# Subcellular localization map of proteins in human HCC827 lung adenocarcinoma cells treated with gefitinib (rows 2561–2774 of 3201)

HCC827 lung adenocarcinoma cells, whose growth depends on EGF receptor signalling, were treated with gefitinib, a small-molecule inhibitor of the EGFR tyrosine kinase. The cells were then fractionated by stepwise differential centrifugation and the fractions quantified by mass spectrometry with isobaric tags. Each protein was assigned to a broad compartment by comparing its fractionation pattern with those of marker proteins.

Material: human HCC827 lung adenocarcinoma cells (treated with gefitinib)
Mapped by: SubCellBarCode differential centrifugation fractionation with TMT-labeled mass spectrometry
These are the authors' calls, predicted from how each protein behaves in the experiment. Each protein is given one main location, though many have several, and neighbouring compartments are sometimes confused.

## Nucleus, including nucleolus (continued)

| gene name | name | note |
| --- | --- | --- |
| BAZ2A | Bromodomain adjacent to zinc finger domain protein 2A |  |
| BAZ2B | Bromodomain adjacent to zinc finger domain protein 2B |  |
| BEND3 | BEN domain-containing protein 3 |  |
| BIRC5 | Baculoviral IAP repeat-containing protein 5 |  |
| BMS1 | Ribosome biogenesis protein BMS1 homolog |  |
| BRD1 | Bromodomain-containing protein 1 |  |
| BRIX1 | Ribosome biogenesis protein BRX1 homolog |  |
| BRPF1 | Peregrin |  |
| BRWD1 | Bromodomain and WD repeat-containing protein 1 |  |
| BRWD3 | Bromodomain and WD repeat-containing protein 3 |  |
| BYSL | Bystin |  |
| C19orf47 | Uncharacterized protein C19orf47 |  |
| C5orf24 | UPF0461 protein C5orf24 |  |
| CASZ1 | Zinc finger protein castor homolog 1 |  |
| CBX8 | Chromobox protein homolog 8 |  |
| CCDC59 | Thyroid transcription factor 1-associated protein 26 |  |
| CCDC86 | Coiled-coil domain-containing protein 86 |  |
| CDC40 | Pre-mRNA-processing factor 17 |  |
| CDCA7L | Cell division cycle-associated 7-like protein |  |
| CDCA8 | Borealin |  |
| CEBPZ | CCAAT/enhancer-binding protein zeta |  |
| CENPC | Centromere protein C |  |
| CENPN | Centromere protein N |  |
| CENPP | Centromere protein P |  |
| CENPQ | Centromere protein Q |  |
| CENPT | Centromere protein T |  |
| CENPV | Centromere protein V |  |
| CHAF1A | Chromatin assembly factor 1 subunit A |  |
| CHAF1B | Chromatin assembly factor 1 subunit B |  |
| CHD2 | Chromodomain-helicase-DNA-binding protein 2 |  |
| CHTOP | Chromatin target of PRMT1 protein |  |
| CLK4 | Dual specificity protein kinase CLK4 |  |
| DCAF13 | DDB1- and CUL4-associated factor 13 |  |
| DDX10 | Probable ATP-dependent RNA helicase DDX10 |  |
| DDX18 | ATP-dependent RNA helicase DDX18 |  |
| DDX21 | Nucleolar RNA helicase 2 |  |
| DDX27 | Probable ATP-dependent RNA helicase DDX27 |  |
| DDX31 | ATP-dependent DNA helicase DDX31 |  |
| DDX47 | Probable ATP-dependent RNA helicase DDX47 |  |
| DDX50 | ATP-dependent RNA helicase DDX50 |  |
| DDX51 | ATP-dependent RNA helicase DDX51 |  |
| DDX52 | Probable ATP-dependent RNA helicase DDX52 |  |
| DDX54 | ATP-dependent RNA helicase DDX54 |  |
| DDX56 | Probable ATP-dependent RNA helicase DDX56 |  |
| DEAF1 | Deformed epidermal autoregulatory factor 1 homolog |  |
| DHX33 | ATP-dependent RNA helicase DHX33 |  |
| DKC1 | H/ACA ribonucleoprotein complex subunit DKC1 |  |
| DPYSL5 | Dihydropyrimidinase-related protein 5 | UniProt gives cytoplasm |
| EBNA1BP2 | Probable rRNA-processing protein EBP2 |  |
| ELAVL1 | ELAV-like protein 1 |  |
| ESF1 | ESF1 homolog |  |
| FBL | rRNA 2'-O-methyltransferase fibrillarin |  |
| FCF1 | rRNA-processing protein FCF1 homolog |  |
| FSAF1 | 40S small subunit processome assembly factor 1 |  |
| FTSJ3 | pre-rRNA 2'-O-ribose RNA methyltransferase FTSJ3 |  |
| FYTTD1 | UAP56-interacting factor |  |
| GAR1 | H/ACA ribonucleoprotein complex subunit 1 |  |
| GMCL1 | Germ cell-less protein-like 1 |  |
| GNL2 | Nucleolar GTP-binding protein 2 |  |
| GNL3 | Guanine nucleotide-binding protein-like 3 |  |
| GTPBP4 | GTP-binding protein 4 |  |
| HEATR1 | HEAT repeat-containing protein 1 |  |
| HMGA2 | High mobility group protein HMGI-C |  |
| HMGN3 | High mobility group nucleosome-binding domain-containing protein 3 |  |
| HMGN4 | High mobility group nucleosome-binding domain-containing protein 4 |  |
| HNRNPA2B1 | Heterogeneous nuclear ribonucleoproteins A2/B1 |  |
| HNRNPA3 | Heterogeneous nuclear ribonucleoprotein A3 |  |
| HNRNPC | Heterogeneous nuclear ribonucleoproteins C1/C2 |  |
| HNRNPDL | Heterogeneous nuclear ribonucleoprotein D-like |  |
| HNRNPH3 | Heterogeneous nuclear ribonucleoprotein H3 |  |
| HNRNPL | Heterogeneous nuclear ribonucleoprotein L |  |
| HNRNPR | Heterogeneous nuclear ribonucleoprotein R |  |
| HNRNPUL2 | Heterogeneous nuclear ribonucleoprotein U-like protein 2 |  |
| IMP3 | U3 small nucleolar ribonucleoprotein protein IMP3 |  |
| INCENP | Inner centromere protein |  |
| INO80 | Chromatin-remodeling ATPase INO80 |  |
| INO80E | INO80 complex subunit E |  |
| ISG20L2 | Interferon-stimulated 20 kDa exonuclease-like 2 |  |
| ITGB3BP | Centromere protein R |  |
| JDP2 | Jun dimerization protein 2 |  |
| KAT6A | Histone acetyltransferase KAT6A |  |
| KAT6B | Histone acetyltransferase KAT6B |  |
| KMT2A | Histone-lysine N-methyltransferase 2A |  |
| KNOP1 | Lysine-rich nucleolar protein 1 |  |
| KRR1 | KRR1 small subunit processome component homolog |  |
| LAS1L | Ribosomal biogenesis protein LAS1L |  |
| LEMD3 | Inner nuclear membrane protein Man1 |  |
| MAFG | Transcription factor MafG |  |
| MAFK | Transcription factor MafK |  |
| MAK16 | Protein MAK16 homolog |  |
| MATR3 | Matrin-3 |  |
| MBD1 | Methyl-CpG-binding domain protein 1 |  |
| MECP2 | Methyl-CpG-binding protein 2 |  |
| MEN1 | Menin |  |
| MIS18BP1 | Mis18-binding protein 1 |  |
| MPHOSPH10 | U3 small nucleolar ribonucleoprotein protein MPP10 |  |
| MPHOSPH8 | M-phase phosphoprotein 8 |  |
| MPND | MPN domain-containing protein |  |
| MTF2 | Metal-response element-binding transcription factor 2 |  |
| MYBBP1A | Myb-binding protein 1A |  |
| NAIF1 | Nuclear apoptosis-inducing factor 1 |  |
| NAT10 | RNA cytidine acetyltransferase |  |
| NGDN | Neuroguidin |  |
| NHP2 | H/ACA ribonucleoprotein complex subunit 2 |  |
| NIFK | MKI67 FHA domain-interacting nucleolar phosphoprotein |  |
| NIP7 | 60S ribosome subunit biogenesis protein NIP7 homolog |  |
| NKRF | NF-kappa-B-repressing factor |  |
| NOC2L | Nucleolar complex protein 2 homolog |  |
| NOC3L | Nucleolar complex protein 3 homolog |  |
| NOC4L | Nucleolar complex protein 4 homolog |  |
| NOL10 | Nucleolar protein 10 |  |
| NOL11 | Nucleolar protein 11 |  |
| NOL6 | Nucleolar protein 6 |  |
| NOL7 | U3 small nucleolar RNA-associated protein NOL7 |  |
| NOL8 | Nucleolar protein 8 |  |
| NOL9 | Polynucleotide 5'-hydroxyl-kinase NOL9 |  |
| NOP10 | H/ACA ribonucleoprotein complex subunit 3 |  |
| NOP14 | Nucleolar protein 14 |  |
| NOP2 | 28S rRNA (cytosine(4447)-C(5))-methyltransferase |  |
| NOP56 | Nucleolar protein 56 |  |
| NOP58 | Nucleolar protein 58 |  |
| NSA2 | Ribosome biogenesis protein NSA2 homolog |  |
| NUP107 | Nuclear pore complex protein Nup107 |  |
| NUP133 | Nuclear pore complex protein Nup133 |  |
| NUP155 | Nuclear pore complex protein Nup155 |  |
| NUP160 | Nuclear pore complex protein Nup160 |  |
| NUP188 | Nucleoporin NUP188 |  |
| NUP205 | Nuclear pore complex protein Nup205 |  |
| NUP210 | Nuclear pore membrane glycoprotein 210 |  |
| NUP85 | Nuclear pore complex protein Nup85 |  |
| NUP98 | Nuclear pore complex protein Nup98-Nup96 |  |
| NVL | Nuclear valosin-containing protein-like |  |
| ORC1 | Origin recognition complex subunit 1 |  |
| PAK1IP1 | p21-activated protein kinase-interacting protein 1 |  |
| PDCD11 | Protein RRP5 homolog |  |
| PELP1 | Proline-, glutamic acid- and leucine-rich protein 1 |  |
| PES1 | Pescadillo homolog |  |
| PHF14 | PHD finger protein 14 |  |
| PHIP | PH-interacting protein |  |
| PINX1 | PIN2/TERF1-interacting telomerase inhibitor 1 |  |
| PKP2 | Plakophilin-2 |  |
| PNN | Pinin |  |
| PNO1 | RNA-binding protein PNO1 |  |
| POM121 | Nuclear envelope pore membrane protein POM 121 |  |
| POM121C | Nuclear envelope pore membrane protein POM 121C |  |
| PPHLN1 | Periphilin-1 |  |
| PWP2 | Periodic tryptophan protein 2 homolog |  |
| PWWP2A | PWWP domain-containing protein 2A |  |
| RAI1 | Retinoic acid-induced protein 1 |  |
| RALY | RNA-binding protein Raly |  |
| RBM19 | Probable RNA-binding protein 19 |  |
| RBM22 | Pre-mRNA-splicing factor RBM22 |  |
| RBM28 | RNA-binding protein 28 |  |
| RBM34 | RNA-binding protein 34 |  |
| RBM45 | RNA-binding protein 45 |  |
| RBMX | RNA-binding motif protein, X chromosome |  |
| RBMXL1 | RNA binding motif protein, X-linked-like-1 |  |
| RCL1 | RNA 3'-terminal phosphate cyclase-like protein |  |
| REXO4 | RNA exonuclease 4 |  |
| RNPS1 | RNA-binding protein with serine-rich domain 1 |  |
| RPF1 | Ribosome production factor 1 |  |
| RPF2 | Ribosome production factor 2 homolog |  |
| RPL7L1 | Ribosomal protein uL30-like |  |
| RPS19BP1 | Active regulator of SIRT1 |  |
| RREB1 | Ras-responsive element-binding protein 1 |  |
| RRP1 | Ribosomal RNA processing protein 1 homolog A |  |
| RRP12 | RRP12-like protein |  |
| RRP15 | RRP15-like protein |  |
| RRP1B | Ribosomal RNA processing protein 1 homolog B |  |
| RRP36 | Ribosomal RNA processing protein 36 homolog |  |
| RRP7A | Ribosomal RNA-processing protein 7 homolog A |  |
| RRP8 | Ribosomal RNA-processing protein 8 |  |
| RRP9 | U3 small nucleolar RNA-interacting protein 2 |  |
| RRS1 | Ribosome biogenesis regulatory protein homolog |  |
| RSF1 | Remodeling and spacing factor 1 |  |
| RSL1D1 | Ribosomal L1 domain-containing protein 1 |  |
| RSL24D1 | Probable ribosome biogenesis protein RLP24 |  |
| SAFB | Scaffold attachment factor B1 |  |
| SAFB2 | Scaffold attachment factor B2 |  |
| SAP18 | Histone deacetylase complex subunit SAP18 |  |
| SCAF1 | Splicing factor, arginine/serine-rich 19 |  |
| SENP3 | Sentrin-specific protease 3 |  |
| SENP7 | Sentrin-specific protease 7 | UniProt gives cytoplasm |
| SLTM | SAFB-like transcription modulator |  |
| SMARCA5 | SWI/SNF-related matrix-associated actin-dependent regulator of chromatin subfamily A member 5 |  |
| SON | Protein SON |  |
| SP110 | Sp110 nuclear body protein |  |
| SPEN | Msx2-interacting protein |  |
| SPOP | Speckle-type POZ protein |  |
| SRFBP1 | Serum response factor-binding protein 1 | UniProt gives cytoplasm and perinuclear region |
| SRSF9 | Serine/arginine-rich splicing factor 9 |  |
| STRBP | Spermatid perinuclear RNA-binding protein | UniProt gives cytoplasm |
| SUGP2 | SURP and G-patch domain-containing protein 2 |  |
| SUN1 | SUN domain-containing protein 1 |  |
| SUN2 | SUN domain-containing protein 2 |  |
| SURF6 | Surfeit locus protein 6 |  |
| SUV39H1 | Histone-lysine N-methyltransferase SUV39H1 |  |
| SUV39H2 | Histone-lysine N-methyltransferase SUV39H2 |  |
| SYNE2 | Nesprin-2 |  |
| SYNE3 | Nesprin-3 |  |
| TBL3 | Transducin beta-like protein 3 |  |
| TEX10 | Testis-expressed protein 10 |  |
| TFAP2A | Transcription factor AP-2-alpha |  |
| TFAP2C | Transcription factor AP-2 gamma |  |
| TFPT | TCF3 fusion partner |  |
| TMEM201 | Transmembrane protein 201 |  |
| TOP2A | DNA topoisomerase 2-alpha |  |
| TOP2B | DNA topoisomerase 2-beta |  |
| TOR1AIP1 | Torsin-1A-interacting protein 1 |  |
| TRA2A | Transformer-2 protein homolog alpha |  |
| TRA2B | Transformer-2 protein homolog beta |  |
| TTF1 | Transcription termination factor 1 |  |
| UBN2 | Ubinuclein-2 |  |
| URB1 | Nucleolar pre-ribosomal-associated protein 1 |  |